## Rattus norvegicus Lumican (Lum)

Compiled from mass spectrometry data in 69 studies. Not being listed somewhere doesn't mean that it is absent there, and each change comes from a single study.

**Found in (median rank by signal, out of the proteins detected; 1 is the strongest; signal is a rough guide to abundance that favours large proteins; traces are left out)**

periodontal ligament — #6 of 190 (1 study)
submandibular gland — #63 of 4700 (1 study)
cochlea — #49 of 2000 (1 study)
colon — #63 of 1800 (1 study)
biotube graft — #84 of 1600 (1 study)
trigeminal ganglion — #180 of 4800 (1 study)
skeletal muscle — #150 of 2600 (2 studies, 140 to 150)
lung — #230 of 5100 (3 studies, 200 to 2700)
cerebrospinal fluid — #87 of 730 (2 studies, 50 to 120)
gastrocnemius muscle — #71 of 400 (1 study)
muscle — #150 of 1400 (1 study)
blood plasma — #110 of 670 (2 studies, 87 to 140)
ovary — #210 of 2400 (1 study)
tendon — #64 of 220 (1 study)
prostate — #270 of 3900 (1 study)
right atrium — #340 of 5700 (1 study)
left atrium — #350 of 5600 (1 study)
heart left ventricle — #290 of 3300 (5 studies, 250 to 720)
right ventricle — #290 of 3200 (2 studies, 200 to 390)
tibialis anterior muscle — #150 of 640 (1 study)
heart ventricle — #280 of 2100 (1 study)
heart — #310 of 2100 (13 studies, middle half 250 to 400)
testis — #400 of 3000 (4 studies, 200 to 730)
spleen — #420 of 2600 (1 study)
left ventricle — #600 of 5400 (1 study)
skin — #260 of 780 (1 study)
neurointermediate lobe of pituitary — #960 of 7400 (2 studies, 900 to 1000)
bronchoalveolar lavage fluid — #400 of 1100 (1 study)
thymus — #800 of 3800 (1 study)
kidney — #890 of 4000 (6 studies, 600 to 1100)
plantaris muscle — #490 of 1100 (1 study)
ependymal cells — #510 of 1100 (1 study)
primitive heart tube — #1400 of 7100 (1 study)
spinal cord — #1400 of 6200 (3 studies, 620 to 3500)
glomerulus — #1800 of 6200 (1 study)
PC12 cells — #1500 of 3900 (1 study)
cardiomyocyte-neuron co-culture — #1200 of 2500 (1 study)
liver — #1500 of 3400 (11 studies, middle half 1400 to 1600)
heart primordium — #3000 of 7200 (1 study)
bone marrow mesenchymal stromal cells — #3200 of 7300 (1 study)
atrial cardiomyocytes — #2500 of 4400 (1 study)
lateral septum — #2400 of 3800 (1 study)
hippocampus — #4800 of 8500 (2 studies, 3800 to 5800)
frontal cortex — #4500 of 6700 (1 study)

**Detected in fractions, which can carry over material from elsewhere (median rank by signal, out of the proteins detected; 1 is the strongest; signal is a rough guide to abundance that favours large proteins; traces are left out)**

neonatal ventricular myocytes, culture medium — #19 of 620 (1 study)

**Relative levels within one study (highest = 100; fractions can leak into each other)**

skeletal muscle 100, heart 75, testis 41, lung 40, down to brain 1
skeletal muscle 100, lung 46, testis 13, kidney 8

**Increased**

heart tissue of rats; myocardial infarction vs sham operation, 15 days after operation: 2.6x (n=3)
heart tissue of rats; 15 days vs day of myocardial infarction, untreated: 3.5x (n=3)
membrane-enriched fraction of rat L6 myoblast cell line differentiated into myotubes; 3 days of differentiation vs undifferentiated myoblasts: 1.9x (n=3)
membrane-enriched fraction of rat L6 myoblast cell line differentiated into myotubes; 7-day myotubes vs undifferentiated myoblasts: 4x (n=3)
neonatal rat ventricular myocytes in culture; Tbx18 transduction vs GFP transduction: 1.9x (n=5)

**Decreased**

colon tissue of rats; TNBS-induced ulcerative colitis vs untreated control: 2.1x (n=3)

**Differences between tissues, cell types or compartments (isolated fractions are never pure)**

Rattus norvegicus; kidney vs lung: 3.4x lower (n=8, technical repeats)
Rattus norvegicus; kidney vs liver: 1.9x higher (n=3)
Rattus norvegicus; tubules vs glomeruli, after ex vivo perifusion: 39x lower (n=3)
heart tissue of rats; left atrium vs left ventricle: 1.8x higher (n=3)
Rattus norvegicus; liver vs brain: 8.6x higher (n=8, technical repeats)
Rattus norvegicus; lung vs kidney: 5.1x higher (n=4)
Rattus norvegicus; skeletal muscle vs liver, both fresh frozen: 34x higher (n=4)
Rattus norvegicus; leg muscle vs kidney: 13x higher (n=4)
Rattus norvegicus; testis vs liver, both fresh frozen: 5.8x higher (n=4)
Rattus norvegicus; testis vs kidney: 1.5x higher (n=4)